**PFN2 (Profilin), Felis catus**

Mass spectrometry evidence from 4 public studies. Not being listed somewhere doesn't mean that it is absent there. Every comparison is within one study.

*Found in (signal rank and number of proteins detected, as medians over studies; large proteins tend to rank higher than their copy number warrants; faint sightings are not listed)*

brain — no. 300 of 1300 (1 study)
oocytes — no. 470 of 3200 (1 study)
skeletal muscle — no. 790 of 2100 (1 study)
renal cortex — no. 1300 of 2600 (1 study)
connective tissue — no. 1200 of 1800 (1 study)
renal medulla — no. 1400 of 2400 (1 study)